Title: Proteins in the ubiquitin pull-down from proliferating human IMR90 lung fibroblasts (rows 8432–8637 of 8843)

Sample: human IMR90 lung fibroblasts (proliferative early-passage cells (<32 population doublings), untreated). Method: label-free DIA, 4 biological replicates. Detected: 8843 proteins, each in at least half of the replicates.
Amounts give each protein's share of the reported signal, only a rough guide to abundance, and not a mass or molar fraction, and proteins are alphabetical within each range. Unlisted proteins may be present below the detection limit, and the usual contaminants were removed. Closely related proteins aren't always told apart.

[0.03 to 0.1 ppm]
• ABAT 4-aminobutyrate aminotransferase, mitochondrial [P80404]
• ABHD14A Protein ABHD14A [Q9BUJ0]
• ADAT1 tRNA-specific adenosine deaminase 1 [Q9BUB4]
• ADCK5 Uncharacterized aarF domain-containing protein kinase 5 [Q3MIX3]
• ANKRD16 Ankyrin repeat domain-containing protein 16 [Q6P6B7]
• ANO8 Anoctamin-8 [Q9HCE9]
• ARHGAP39 Rho GTPase-activating protein 39 [Q9C0H5]
• ARRB2 Beta-arrestin-2 [P32121]
• AXIN1 Axin-1 [O15169]
• BCL6 B-cell lymphoma 6 protein [P41182]
• BCOR BCL-6 corepressor [Q6W2J9]
• BMAL1 Basic helix-loop-helix ARNT-like protein 1 [O00327]
• BOK Bcl-2-related ovarian killer protein [Q9UMX3]
• BRWD1 Bromodomain and WD repeat-containing protein 1 [Q9NSI6]
• BTBD8 BTB/POZ domain-containing protein 8 [Q5XKL5]
• C1orf159 Uncharacterized protein C1orf159 [Q96HA4]
• C1orf216 UPF0500 protein C1orf216 [Q8TAB5]
• CARD8 Caspase recruitment domain-containing protein 8 [Q9Y2G2]
• CARMIL2 Capping protein, Arp2/3 and myosin-I linker protein 2 [Q6F5E8]
• CBY1 Protein chibby homolog 1 [Q9Y3M2]
• CD164 Sialomucin core protein 24 [Q04900]
• CDYL2 Chromodomain Y-like protein 2 [Q8N8U2]
• CENPP Centromere protein P [Q6IPU0]
• CEP63 Centrosomal protein of 63 kDa [Q96MT8]
• CLIC3 Chloride intracellular channel protein 3 [O95833]
• CLUAP1 Clusterin-associated protein 1 [Q96AJ1]
• COL14A1 Collagen alpha-1(XIV) chain [Q05707]
• CSRNP2 Cysteine/serine-rich nuclear protein 2 [Q9H175]
• CSTPP1 Centriolar satellite-associated tubulin polyglutamylase complex regulator 1 [Q9H6J7]
• CXXC5 CXXC-type zinc finger protein 5 [Q7LFL8]
• CYB5D2 Neuferricin [Q8WUJ1]
• DHRS13 Dehydrogenase/reductase SDR family member 13 [Q6UX07]
• DIPK1A Divergent protein kinase domain 1A [Q5T7M9]
• DISC1 Disrupted in schizophrenia 1 protein [Q9NRI5]
• DRAM2 DNA damage-regulated autophagy modulator protein 2 [Q6UX65]
• DXO Decapping and exoribonuclease protein [O77932]
• EBAG9 Receptor-binding cancer antigen expressed on SiSo cells [O00559]
• ELK1 ETS domain-containing protein Elk-1 [P19419]
• EOLA1/EOLA2 Protein EOLA1 [Q8TE69]
• FAM193B Protein FAM193B [Q96PV7]
• FAM241A Uncharacterized protein FAM241A [Q8N8J7]
• FAM76B Protein FAM76B [Q5HYJ3]
• FBXL19 F-box/LRR-repeat protein 19 [Q6PCT2]
• FRY FRY microtubule binding protein [A0A2R8Y5V8]
• FURIN Furin [P09958]
• GABBR2 Gamma-aminobutyric acid type B receptor subunit 2 [O75899]
• GALNT15 Polypeptide N-acetylgalactosaminyltransferase 15 [Q8N3T1]
• GCNT1 Beta-1,3-galactosyl-O-glycosyl-glycoprotein beta-1,6-N-acetylglucosaminyltransferase [Q02742]
• GMCL1 Germ cell-less protein-like 1 [Q96IK5]
• GPATCH2L G patch domain-containing protein 2-like [Q9NWQ4]
• GPBP1 Vasculin [Q86WP2]
• GSTM5 Glutathione S-transferase Mu 5 [P46439]
• HNMT Histamine N-methyltransferase [P50135]
• IDS Iduronate 2-sulfatase [P22304]
• ING3 Inhibitor of growth protein 3 [Q9NXR8]
• ITGA11 Integrin alpha-11 [Q9UKX5]
• JADE1 Protein Jade-1 [Q6IE81]
• KCTD6 BTB/POZ domain-containing protein KCTD6 [Q8NC69]
• KDM3A Lysine-specific demethylase 3A [Q9Y4C1]
• LAMA2 Laminin subunit alpha-2 [P24043]
• LAS2 Lung adenoma susceptibility protein 2 [Q8IYD9]
• MAP3K3 Mitogen-activated protein kinase kinase kinase 3 [Q99759]
• MATN2 Matrilin-2 [O00339]
• MED21 Mediator of RNA polymerase II transcription subunit 21 [Q13503]
• METTL22 Methyltransferase-like protein 22 [Q9BUU2]
• MFSD9 Major facilitator superfamily domain-containing protein 9 [Q8NBP5]
• MIGA2 Mitoguardin 2 [Q7L4E1]
• MINDY2 Ubiquitin carboxyl-terminal hydrolase MINDY-2 [Q8NBR6]
• MOCS1 Molybdenum cofactor biosynthesis protein 1 [Q9NZB8]
• MPP7 MAGUK p55 scaffold protein 7 [U5GXS2]
• MYSM1 Deubiquitinase MYSM1 [Q5VVJ2]
• NAB1 NGFI-A-binding protein 1 [Q13506]
• NBPF10 NBPF family member NBPF10 [Q6P3W6]
• NCR3LG1 Natural cytotoxicity triggering receptor 3 ligand 1 [Q68D85]
• NINJ1 Ninjurin-1 [Q92982]
• NLGN2 Neuroligin-2 [Q8NFZ4]
• NMRK1 Nicotinamide riboside kinase 1 [Q9NWW6]
• NYNRIN Protein NYNRIN [Q9P2P1]
• OSBPL7 Oxysterol-binding protein-related protein 7 [Q9BZF2]
• OXNAD1 Oxidoreductase NAD-binding domain-containing protein 1 [Q96HP4]
• PABIR2 PABIR family member 2 [Q7Z309]
• PAOX Peroxisomal N(1)-acetyl-spermine/spermidine oxidase [Q6QHF9]
• PAQR4 Progestin and adipoQ receptor family member 4 [Q8N4S7]
• PARP16 Protein mono-ADP-ribosyltransferase PARP16 [Q8N5Y8]
• PCDHGA11 Protocadherin gamma-A11 [Q9Y5H2]
• PCMTD2 Protein-L-isoaspartate (D-aspartate) O-methyltransferase domain containing 2 [A0A0G2JM70]
• PCNX4 Pecanex-like protein 4 [Q63HM2]
• PCSK7 Proprotein convertase subtilisin/kexin type 7 [Q16549]
• PDCD7 Programmed cell death protein 7 [Q8N8D1]
• PDSS1 All trans-polyprenyl-diphosphate synthase PDSS1 [Q5T2R2]
• PGGHG Protein-glucosylgalactosylhydroxylysine glucosidase [Q32M88]
• POLI DNA polymerase iota [Q9UNA4]
• PROSER3 Proline and serine rich 3 [A0A2R8Y8D9]
• PRR5 Proline-rich protein 5 [P85299]
• RAD51B DNA repair protein RAD51 homolog 2 [O15315]
• RARA Retinoic acid receptor alpha [P10276]
• RASSF2 Ras association domain-containing protein 2 [P50749]
• RFNG Beta-1,3-N-acetylglucosaminyltransferase radical fringe [Q9Y644]
• RLF Zinc finger protein Rlf [Q13129]
• RNF111 E3 ubiquitin-protein ligase Arkadia [Q6ZNA4]
• SALL2 Sal-like protein 2 [Q9Y467]
• SECISBP2 Selenocysteine insertion sequence-binding protein 2 [Q96T21]
• SH2B3 SH2B adapter protein 3 [Q9UQQ2]
• SHROOM2 Protein Shroom2 [Q13796]
• SLC19A2 Thiamine transporter 1 [O60779]
• SLC25A44 Solute carrier family 25 member 44 [Q96H78]
• SLC2A12 Solute carrier family 2, facilitated glucose transporter member 12 [Q8TD20]
• SLC30A4 Probable proton-coupled zinc antiporter SLC30A4 [O14863]
• SLC38A4 Sodium-coupled neutral amino acid transporter 4 [Q969I6]
• SLC6A9 Sodium- and chloride-dependent glycine transporter 1 [P48067]
• SLF2 SMC5-SMC6 complex localization factor protein 2 [Q8IX21]
• SNAPC4 snRNA-activating protein complex subunit 4 [Q5SXM2]
• SNRK SNF-related serine/threonine-protein kinase [Q9NRH2]
• SPEG Striated muscle preferentially expressed protein kinase [Q15772]
• STIL SCL-interrupting locus protein [Q15468]
• STK33 Serine/threonine-protein kinase 33 [Q9BYT3]
• SYNGR3 Synaptogyrin-3 [O43761]
• TAB3 TGF-beta-activated kinase 1 and MAP3K7-binding protein 3 [Q8N5C8]
• TADA2A Transcriptional adapter 2-alpha [O75478]
• TAF5L TAF5-like RNA polymerase II p300/CBP-associated factor-associated factor 65 kDa subunit 5L [O75529]
• TASP1 Threonine aspartase 1 [Q9H6P5]
• TCF7L1 Transcription factor 7-like 1 [Q9HCS4]
• THSD1 Thrombospondin type-1 domain-containing protein 1 [Q9NS62]
• TMEM106C Transmembrane protein 106C [Q9BVX2]
• TMEM143 Transmembrane protein 143 [Q96AN5]
• TMEM267 Transmembrane protein 267 [Q0VDI3]
• TMEM53 Transmembrane protein 53 [Q6P2H8]
• TNFAIP8L1 Tumor necrosis factor alpha-induced protein 8-like protein 1 [Q8WVP5]
• TNFRSF10A Tumor necrosis factor receptor superfamily member 10A [O00220]
• TSEN2 tRNA-splicing endonuclease subunit Sen2 [Q8NCE0]
• TSEN54 tRNA-splicing endonuclease subunit Sen54 [Q7Z6J9]
• TTLL5 Tubulin polyglutamylase TTLL5 [Q6EMB2]
• TYRO3 Tyrosine-protein kinase receptor TYRO3 [Q06418]
• USP31 Ubiquitin carboxyl-terminal hydrolase 31 [Q70CQ4]
• WWC1 Protein KIBRA [Q8IX03]
• YJU2B Probable splicing factor YJU2B [P13994]
• ZBED6 Zinc finger BED domain-containing protein 6 [P86452]
• ZHX2 Zinc fingers and homeoboxes protein 2 [Q9Y6X8]
• ZMYM6 Zinc finger MYM-type protein 6 [O95789]
• ZNF189 Zinc finger protein 189 [O75820]
• ZNF3 Zinc finger protein 3 [P17036]
• ZNF771 Zinc finger protein 771 [Q7L3S4]
• ZNF818P Putative zinc finger protein 818 [Q6ZRF7]
• ZSCAN18 Zinc finger and SCAN domain-containing protein 18 [Q8TBC5]
• ZSWIM9 Uncharacterized protein ZSWIM9 [Q86XI8]

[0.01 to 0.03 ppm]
• AMACR Alpha-methylacyl-CoA racemase [Q9UHK6]
• ARL13B ADP-ribosylation factor-like protein 13B [Q3SXY8]
• ARMCX6 Protein ARMCX6 [Q7L4S7]
• CA13 Carbonic anhydrase 13 [Q8N1Q1]
• CAVIN4 Caveolae-associated protein 4 [Q5BKX8]
• CCHCR1 Coiled-coil alpha-helical rod protein 1 [Q8TD31]
• CRAMP1 Protein cramped-like [Q96RY5]
• CRY1 Cryptochrome-1 [Q16526]
• DEPDC5 GATOR1 complex protein DEPDC5 [O75140]
• DET1 DET1 homolog [Q7L5Y6]
• DMTF1 Cyclin-D-binding Myb-like transcription factor 1 [Q9Y222]
• FAM118A Protein FAM118A [Q9NWS6]
• FBXO46 F-box only protein 46 [Q6PJ61]
• FUT4 Alpha-(1,3)-fucosyltransferase 4 [P22083]
• G2E3 G2/M phase-specific E3 ubiquitin-protein ligase [Q7L622]
• GABPB2 GA-binding protein subunit beta-2 [Q8TAK5]
• HHIP Hedgehog-interacting protein [Q96QV1]
• HSD3B7 3 beta-hydroxysteroid dehydrogenase type 7 [Q9H2F3]
• HYAL2 Hyaluronidase-2 [Q12891]
• INAFM2 Putative transmembrane protein INAFM2 [P0DMQ5]
• INSIG1 Insulin-induced gene 1 protein [O15503]
• ITPKA Inositol-trisphosphate 3-kinase A [P23677]
• JADE3 Protein Jade-3 [Q92613]
• JMY Junction-mediating and -regulatory protein [Q8N9B5]
• KCTD18 BTB/POZ domain-containing protein KCTD18 [Q6PI47]
• KIAA1586 E3 SUMO-protein ligase KIAA1586 [Q9HCI6]
• KIT Mast/stem cell growth factor receptor Kit [P10721]
• LAMA5 Laminin subunit alpha-5 [O15230]
• LOC122539214 Uncharacterized protein [A0A7P0TAN4]
• MAPKAPK5 MAP kinase-activated protein kinase 5 [Q8IW41]
• MDM2 E3 ubiquitin-protein ligase Mdm2 [Q00987]
• MED11 Mediator of RNA polymerase II transcription subunit 11 [Q9P086]
• METTL25 Probable methyltransferase-like protein 25 [Q8N6Q8]
• MOSPD3 Motile sperm domain-containing protein 3 [O75425]
• NAPB Beta-soluble NSF attachment protein [Q9H115]
• NKAPD1 Uncharacterized protein NKAPD1 [Q6ZUT1]
• NRG1 Pro-neuregulin-1, membrane-bound isoform [Q02297]
• PAGR1 PAXIP1-associated glutamate-rich protein 1 [Q9BTK6]
• PCGF5 Polycomb group RING finger protein 5 [Q86SE9]
• PDE8A High affinity cAMP-specific and IBMX-insensitive 3',5'-cyclic phosphodiesterase 8A [O60658]
• PGAP1 GPI inositol-deacylase [Q75T13]
• POLR3H DNA-directed RNA polymerase III subunit RPC8 [Q9Y535]
• PPM1D Protein phosphatase 1D [O15297]
• R3HDM2 R3H domain containing 2 [B5MCU0]
• RFX7 DNA-binding protein RFX7 [Q2KHR2]
• RHBDD3 Rhomboid domain-containing protein 3 [Q9Y3P4]
• RNF130 E3 ubiquitin-protein ligase RNF130 [Q86XS8]
• SASS6 Spindle assembly abnormal protein 6 homolog [Q6UVJ0]
• SATB2 DNA-binding protein SATB2 [Q9UPW6]
• SEMA6D Semaphorin-6D [Q8NFY4]
• SH3BP5 SH3 domain-binding protein 5 [O60239]
• SIKE1 Suppressor of IKBKE 1 [Q9BRV8]
• SLC18B1 MFS-type transporter SLC18B1 [Q6NT16]
• SLC29A4 Equilibrative nucleoside transporter 4 [Q7RTT9]
• SLC2A13 Proton myo-inositol cotransporter [Q96QE2]
• SMAD9 Mothers against decapentaplegic homolog 9 [O15198]
• TEF Thyrotroph embryonic factor [Q10587]
• TMEM268 Transmembrane protein 268 [Q5VZI3]
• TNIP2 TNFAIP3-interacting protein 2 [Q8NFZ5]
• UNK RING finger protein unkempt homolog [Q9C0B0]
• WBP1L WW domain binding protein 1-like [Q9NX94]